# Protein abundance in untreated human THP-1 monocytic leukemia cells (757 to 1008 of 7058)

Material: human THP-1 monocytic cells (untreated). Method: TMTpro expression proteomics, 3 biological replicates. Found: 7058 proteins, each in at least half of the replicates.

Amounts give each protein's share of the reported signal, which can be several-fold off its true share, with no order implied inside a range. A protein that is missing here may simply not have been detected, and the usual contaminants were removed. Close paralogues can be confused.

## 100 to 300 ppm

| gene | accession | name |
| --- | --- | --- |
| ACAA2 | P42765 | 3-ketoacyl-CoA thiolase, mitochondrial |
| ACSL4 | O60488 | Long-chain-fatty-acid--CoA ligase 4 |
| AFG3L2 | Q9Y4W6 | Mitochondrial inner membrane m-AAA protease component AFG3L2 |
| AIP | O00170 | AH receptor-interacting protein |
| AKR1A1 | P14550 | Aldo-keto reductase family 1 member A1 |
| ALDH16A1 | Q8IZ83 | Aldehyde dehydrogenase family 16 member A1 |
| ALDH18A1 | P54886 | Delta-1-pyrroline-5-carboxylate synthase |
| ALDH9A1 | P49189 | 4-trimethylaminobutyraldehyde dehydrogenase |
| ANP32B | Q92688 | Acidic leucine-rich nuclear phosphoprotein 32 family member B |
| ANP32E | Q9BTT0 | Acidic leucine-rich nuclear phosphoprotein 32 family member E |
| AP2A1 | O95782 | AP-2 complex subunit alpha-1 |
| ARHGAP45 | Q92619 | Rho GTPase-activating protein 45 |
| ARL8B | Q9NVJ2 | ADP-ribosylation factor-like protein 8B |
| ATG3 | Q9NT62 | Ubiquitin-like-conjugating enzyme ATG3 |
| ATL3 | Q6DD88 | Atlastin-3 |
| ATP1B3 | P54709 | Sodium/potassium-transporting ATPase subunit beta-3 |
| ATP5PD | O75947 | ATP synthase peripheral stalk subunit d, mitochondrial |
| BLVRA | P53004 | Biliverdin reductase A |
| BOP1 | Q14137 | Ribosome biogenesis protein BOP1 |
| BTF3L4 | Q96K17 | Transcription factor BTF3 homolog 4 |
| CBX1 | P83916 | Chromobox protein homolog 1 |
| CCAR1 | Q8IX12 | Cell division cycle and apoptosis regulator protein 1 |
| CDC20 | Q12834 | Cell division cycle protein 20 homolog |
| CDV3 | Q9UKY7 | Protein CDV3 homolog |
| CHI3L1 | P36222 | Chitinase-3-like protein 1 |
| CHMP1A | Q9HD42 | Charged multivesicular body protein 1a |
| CHMP4B | Q9H444 | Charged multivesicular body protein 4b |
| CKAP4 | Q07065 | Cytoskeleton-associated protein 4 |
| CKAP5 | Q14008 | Cytoskeleton-associated protein 5 |
| CNP | P09543 | 2',3'-cyclic-nucleotide 3'-phosphodiesterase |
| CNPY3 | Q9BT09 | Protein canopy homolog 3 |
| COLGALT1 | Q8NBJ5 | Procollagen galactosyltransferase 1 |
| COPS4 | Q9BT78 | COP9 signalosome complex subunit 4 |
| CPNE1 | Q99829 | Copine-1 |
| CRIP1 | P50238 | Cysteine-rich protein 1 |
| CSK | P41240 | Tyrosine-protein kinase CSK |
| CSRP1 | P21291 | Cysteine and glycine-rich protein 1 |
| CTSB | P07858 | Cathepsin B |
| CTSS | P25774 | Cathepsin S |
| DCPS | Q96C86 | m7GpppX diphosphatase |
| DCTN2 | Q13561 | Dynactin subunit 2 |
| DDX18 | Q9NVP1 | ATP-dependent RNA helicase DDX18 |
| DDX19A | Q9NUU7 | ATP-dependent RNA helicase DDX19A |
| DDX23 | Q9BUQ8 | Probable ATP-dependent RNA helicase DDX23 |
| DDX39A | O00148 | ATP-dependent RNA helicase DDX39A |
| DDX42 | Q86XP3 | ATP-dependent RNA helicase DDX42 |
| DIS3 | Q9Y2L1 | Exosome complex exonuclease RRP44 |
| DKC1 | O60832 | H/ACA ribonucleoprotein complex subunit DKC1 |
| DNAJA2 | O60884 | DnaJ homolog subfamily A member 2 |
| DNAJB11 | Q9UBS4 | DnaJ homolog subfamily B member 11 |
| DNAJC3 | Q13217 | DnaJ homolog subfamily C member 3 |
| DNM1L | O00429 | Dynamin-1-like protein |
| DSTN | P60981 | Destrin |
| DTYMK | P23919 | Thymidylate kinase |
| EHD1 | Q9H4M9 | EH domain-containing protein 1 |
| EHD4 | Q9H223 | EH domain-containing protein 4 |
| EIF2S2 | P20042 | Eukaryotic translation initiation factor 2 subunit 2 |
| EIF3E | P60228 | Eukaryotic translation initiation factor 3 subunit E |
| EIF3F | O00303 | Eukaryotic translation initiation factor 3 subunit F |
| EIF3K | Q9UBQ5 | Eukaryotic translation initiation factor 3 subunit K |
| EIF3L | Q9Y262 | Eukaryotic translation initiation factor 3 subunit L |
| EIF4E | P06730 | Eukaryotic translation initiation factor 4E |
| ELF1 | P32519 | ETS-related transcription factor Elf-1 |
| ENSA | O43768 | Alpha-endosulfine |
| EWSR1 | Q01844 | RNA-binding protein EWS |
| FAH | P16930 | Fumarylacetoacetase |
| FARSA | Q9Y285 | Phenylalanine--tRNA ligase alpha subunit |
| FKBP1A | P62942 | Peptidyl-prolyl cis-trans isomerase FKBP1A |
| FLII | Q13045 | Protein flightless-1 homolog |
| GGH | Q92820 | Gamma-glutamyl hydrolase |
| GNB2 | P62879 | Guanine nucleotide-binding protein G(I)/G(S)/G(T) subunit beta-2 |
| GOLGA3 | Q08378 | Golgin subfamily A member 3 |
| GPD2 | P43304 | Glycerol-3-phosphate dehydrogenase, mitochondrial |
| GPX1 | P07203 | Glutathione peroxidase 1 |
| GRB2 | P62993 | Growth factor receptor-bound protein 2 |
| GRPEL1 | Q9HAV7 | GrpE protein homolog 1, mitochondrial |
| GSR | P00390 | Glutathione reductase, mitochondrial |
| H3-3A | P84243 | Histone H3.3 |
| H3-7 | Q5TEC6 | Histone H3-7 |
| H3C15 | Q71DI3 | Histone H3.2 |
| HADH | Q16836 | Hydroxyacyl-coenzyme A dehydrogenase, mitochondrial |
| HAT1 | O14929 | Histone acetyltransferase type B catalytic subunit |
| HEXB | P07686 | Beta-hexosaminidase subunit beta |
| HMBS | P08397 | Porphobilinogen deaminase |
| HNRNPR | O43390 | Heterogeneous nuclear ribonucleoprotein R |
| HUWE1 | Q7Z6Z7 | E3 ubiquitin-protein ligase HUWE1 |
| IARS2 | Q9NSE4 | Isoleucine--tRNA ligase, mitochondrial |
| IMPA1 | P29218 | Inositol monophosphatase 1 |
| KLC1 | Q07866 | Kinesin light chain 1 |
| LACTB2 | Q53H82 | Endoribonuclease LACTB2 |
| LARP1 | Q6PKG0 | La-related protein 1 |
| LMAN1 | P49257 | Protein ERGIC-53 |
| LMAN2 | Q12907 | Vesicular integral-membrane protein VIP36 |
| LSM4 | Q9Y4Z0 | U6 snRNA-associated Sm-like protein LSm4 |
| LTA4H | P09960 | Leukotriene A-4 hydrolase |
| LUC7L2 | Q9Y383 | Putative RNA-binding protein Luc7-like 2 |
| LYAR | Q9NX58 | Cell growth-regulating nucleolar protein |
| LYPLA1 | O75608 | Acyl-protein thioesterase 1 |
| MAN2B1 | O00754 | Lysosomal alpha-mannosidase |
| MANF | P55145 | Mesencephalic astrocyte-derived neurotrophic factor |
| MAT2B | Q9NZL9 | Methionine adenosyltransferase 2 subunit beta |
| MCCC2 | Q9HCC0 | Methylcrotonoyl-CoA carboxylase beta chain, mitochondrial |
| MCMBP | Q9BTE3 | Mini-chromosome maintenance complex-binding protein |
| MLEC | Q14165 | Malectin |
| MRC2 | Q9UBG0 | C-type mannose receptor 2 |
| MVP | Q14764 | Major vault protein |
| NAA10 | P41227 | N-alpha-acetyltransferase 10 |
| NAA50 | Q9GZZ1 | N-alpha-acetyltransferase 50 |
| NANS | Q9NR45 | N-acetylneuraminate-9-phosphate synthase |
| NAXE | Q8NCW5 | NAD(P)H-hydrate epimerase |
| NDUFS1 | P28331 | NADH-ubiquinone oxidoreductase 75 kDa subunit, mitochondrial |
| NDUFS6 | O75380 | NADH dehydrogenase [ubiquinone] iron-sulfur protein 6, mitochondrial |
| NELFE | P18615 | Negative elongation factor E |
| NIT2 | Q9NQR4 | Omega-amidase NIT2 |
| NMT1 | P30419 | Glycylpeptide N-tetradecanoyltransferase 1 |
| NOMO3 | P69849 | BOS complex subunit NOMO3 |
| NOP56 | O00567 | Nucleolar protein 56 |
| NUDT5 | Q9UKK9 | ADP-sugar pyrophosphatase |
| NUFIP2 | Q7Z417 | FMR1-interacting protein NUFIP2 |
| NUP214 | P35658 | Nuclear pore complex protein Nup214 |
| NUP93 | Q8N1F7 | Nuclear pore complex protein Nup93 |
| NUP98 | P52948 | Nuclear pore complex protein Nup98-Nup96 |
| OAT | P04181 | Ornithine aminotransferase, mitochondrial |
| OGT | O15294 | UDP-N-acetylglucosamine--peptide N-acetylglucosaminyltransferase 110 kDa subunit |
| P3H1 | Q32P28 | Prolyl 3-hydroxylase 1 |
| P4HA1 | P13674 | Prolyl 4-hydroxylase subunit alpha-1 |
| PBK | Q96KB5 | Lymphokine-activated killer T-cell-originated protein kinase |
| PCM1 | Q15154 | Pericentriolar material 1 protein |
| PDCD4 | Q53EL6 | Programmed cell death protein 4 |
| PDHB | P11177 | Pyruvate dehydrogenase E1 component subunit beta, mitochondrial |
| PDS5A | Q29RF7 | Sister chromatid cohesion protein PDS5 homolog A |
| PECAM1 | P16284 | Platelet endothelial cell adhesion molecule |
| PFAS | O15067 | Phosphoribosylformylglycinamidine synthase |
| PFDN2 | Q9UHV9 | Prefoldin subunit 2 |
| PFDN6 | O15212 | Prefoldin subunit 6 |
| PHB1 | P35232 | Prohibitin 1 |
| PHF5A | Q7RTV0 | PHD finger-like domain-containing protein 5A |
| PHF6 | Q8IWS0 | PHD finger protein 6 |
| PHPT1 | Q9NRX4 | 14 kDa phosphohistidine phosphatase |
| PITPNB | P48739 | Phosphatidylinositol transfer protein beta isoform |
| PLCG2 | P16885 | 1-phosphatidylinositol 4,5-bisphosphate phosphodiesterase gamma-2 |
| PLEK | P08567 | Pleckstrin |
| PLOD3 | O60568 | Multifunctional procollagen lysine hydroxylase and glycosyltransferase LH3 |
| PLPBP | O94903 | Pyridoxal phosphate homeostasis protein |
| POLDIP3 | Q9BY77 | Polymerase delta-interacting protein 3 |
| PPIL1 | Q9Y3C6 | Peptidyl-prolyl cis-trans isomerase-like 1 |
| PPP6C | O00743 | Serine/threonine-protein phosphatase 6 catalytic subunit |
| PRKAR2A | P13861 | cAMP-dependent protein kinase type II-alpha regulatory subunit |
| PRMT5 | O14744 | Protein arginine N-methyltransferase 5 |
| PRPF3 | O43395 | U4/U6 small nuclear ribonucleoprotein Prp3 |
| PRPS1 | P60891 | Ribose-phosphate pyrophosphokinase 1 |
| PSMB1 | P20618 | Proteasome subunit beta type-1 |
| PSMB4 | P28070 | Proteasome subunit beta type-4 |
| PSMB6 | P28072 | Proteasome subunit beta type-6 |
| PSMC4 | P43686 | 26S proteasome regulatory subunit 6B |
| PSMD12 | O00232 | 26S proteasome non-ATPase regulatory subunit 12 |
| PSMD4 | P55036 | 26S proteasome non-ATPase regulatory subunit 4 |
| PSMD7 | P51665 | 26S proteasome non-ATPase regulatory subunit 7 |
| PSMD8 | P48556 | 26S proteasome non-ATPase regulatory subunit 8 |
| PSMD9 | O00233 | 26S proteasome non-ATPase regulatory subunit 9 |
| PSME3 | P61289 | Proteasome activator complex subunit 3 |
| PYCR2 | Q96C36 | Pyrroline-5-carboxylate reductase 2 |
| RAB14 | P61106 | Ras-related protein Rab-14 |
| RAB5C | P51148 | Ras-related protein Rab-5C |
| RBBP4 | Q09028 | Histone-binding protein RBBP4 |
| RBM17 | Q96I25 | Splicing factor 45 |
| RBM25 | P49756 | RNA-binding protein 25 |
| RBM3 | P98179 | RNA-binding protein 3 |
| RBM39 | Q14498 | RNA-binding protein 39 |
| RFC4 | P35249 | Replication factor C subunit 4 |
| RHOG | P84095 | Rho-related GTP-binding protein RhoG |
| RIF1 | Q5UIP0 | Telomere-associated protein RIF1 |
| RLF | Q13129 | Zinc finger protein Rlf |
| RNASET2 | O00584 | Ribonuclease T2 |
| RNF40 | O75150 | E3 ubiquitin-protein ligase BRE1B |
| RPA1 | P27694 | Replication protein A 70 kDa DNA-binding subunit |
| RPAP3 | Q9H6T3 | RNA polymerase II-associated protein 3 |
| RPS15 | P62841 | Small ribosomal subunit protein uS19 |
| RPS26 | P62854 | Small ribosomal subunit protein eS26 |
| RRS1 | Q15050 | Ribosome biogenesis regulatory protein homolog |
| RTN3 | O95197 | Reticulon-3 |
| S100A11 | P31949 | Protein S100-A11 |
| SARS1 | P49591 | Serine--tRNA ligase, cytoplasmic |
| SART3 | Q15020 | Spliceosome associated factor 3, U4/U6 recycling protein |
| SCAF11 | Q99590 | Protein SCAF11 |
| SCCPDH | Q8NBX0 | Saccharopine dehydrogenase-like oxidoreductase |
| SDHB | P21912 | Succinate dehydrogenase [ubiquinone] iron-sulfur subunit, mitochondrial |
| SEC22B | O75396 | Vesicle-trafficking protein SEC22b |
| SEC23IP | Q9Y6Y8 | SEC23-interacting protein |
| SEPTIN11 | Q9NVA2 | Septin-11 |
| SEPTIN9 | Q9UHD8 | Septin-9 |
| SF1 | Q15637 | Splicing factor 1 |
| SF3A2 | Q15428 | Splicing factor 3A subunit 2 |
| SF3A3 | Q12874 | Splicing factor 3A subunit 3 |
| SH3GL1 | Q99961 | Endophilin-A2 |
| SH3KBP1 | Q96B97 | SH3 domain-containing kinase-binding protein 1 |
| SLC25A6 | P12236 | ADP/ATP translocase 3 |
| SLC3A2 | P08195 | Amino acid transporter heavy chain SLC3A2 |
| SLTM | Q9NWH9 | SAFB-like transcription modulator |
| SMARCA2 | P51531 | SWI/SNF-related matrix-associated actin-dependent regulator of chromatin subfamily A member 2 |
| SNRPA | P09012 | U1 small nuclear ribonucleoprotein A |
| SNRPD2 | P62316 | Small nuclear ribonucleoprotein Sm D2 |
| SNX2 | O60749 | Sorting nexin-2 |
| SNX6 | Q9UNH7 | Sorting nexin-6 |
| SON | P18583 | Protein SON |
| SPART | Q8N0X7 | Spartin |
| SPTAN1 | Q13813 | Spectrin alpha chain, non-erythrocytic 1 |
| SRP68 | Q9UHB9 | Signal recognition particle subunit SRP68 |
| SRP9 | P49458 | Signal recognition particle 9 kDa protein |
| SRPRA | P08240 | Signal recognition particle receptor subunit alpha |
| SRRM2 | Q9UQ35 | Serine/arginine repetitive matrix protein 2 |
| SRSF1 | Q07955 | Serine/arginine-rich splicing factor 1 |
| SRSF5 | Q13243 | Serine/arginine-rich splicing factor 5 |
| ST13 | P50502 | Hsc70-interacting protein |
| STK24 | Q9Y6E0 | Serine/threonine-protein kinase 24 |
| STK4 | Q13043 | Serine/threonine-protein kinase 4 |
| STXBP2 | Q15833 | Syntaxin-binding protein 2 |
| SUCLG1 | P53597 | Succinate--CoA ligase [ADP/GDP-forming] subunit alpha, mitochondrial |
| SUGT1 | Q9Y2Z0 | Protein SGT1 homolog |
| SUMO3 | P55854 | Small ubiquitin-related modifier 3 |
| TARDBP | Q13148 | TAR DNA-binding protein 43 |
| TBL1XR1 | Q9BZK7 | F-box-like/WD repeat-containing protein TBL1XR1 |
| TCERG1 | O14776 | Transcription elongation regulator 1 |
| TDRD7 | Q8NHU6 | Tudor domain-containing protein 7 |
| TECR | Q9NZ01 | Very-long-chain enoyl-CoA reductase |
| TFAM | Q00059 | Transcription factor A, mitochondrial |
| TIAL1 | Q01085 | Nucleolysin TIAR |
| TK1 | P04183 | Thymidine kinase, cytosolic |
| TMX1 | Q9H3N1 | Thioredoxin-related transmembrane protein 1 |
| TNPO1 | Q92973 | Transportin-1 |
| TPM3 | P06753 | Tropomyosin alpha-3 chain |
| TTLL12 | Q14166 | Tubulin--tyrosine ligase-like protein 12 |
| TXNDC17 | Q9BRA2 | Thioredoxin domain-containing protein 17 |
| TXNDC5 | Q8NBS9 | Thioredoxin domain-containing protein 5 |
| UBA6 | A0AVT1 | Ubiquitin-like modifier-activating enzyme 6 |
| UBE2M | P61081 | NEDD8-conjugating enzyme Ubc12 |
| UBL5 | Q9BZL1 | Ubiquitin-like protein 5 |
| UBTF | P17480 | Nucleolar transcription factor 1 |
| UHRF1 | Q96T88 | E3 ubiquitin-protein ligase UHRF1 |
| USP10 | Q14694 | Ubiquitin carboxyl-terminal hydrolase 10 |
| USP5 | P45974 | Ubiquitin carboxyl-terminal hydrolase 5 |
| VAMP8 | Q9BV40 | Vesicle-associated membrane protein 8 |
| VASP | P50552 | Vasodilator-stimulated phosphoprotein |
| VPS4B | O75351 | Vacuolar protein sorting-associated protein 4B |
| WDHD1 | O75717 | WD repeat and HMG-box DNA-binding protein 1 |
| XPO1 | O14980 | Exportin-1 |
| YBX1 | P67809 | Y-box-binding protein 1 |
| YLPM1 | P49750 | YLP motif-containing protein 1 |
| ZC3H15 | Q8WU90 | Zinc finger CCCH domain-containing protein 15 |
| ZC3H18 | Q86VM9 | Zinc finger CCCH domain-containing protein 18 |
| ZFR | Q96KR1 | Zinc finger RNA-binding protein |
| ZNF638 | Q14966 | Zinc finger protein 638 |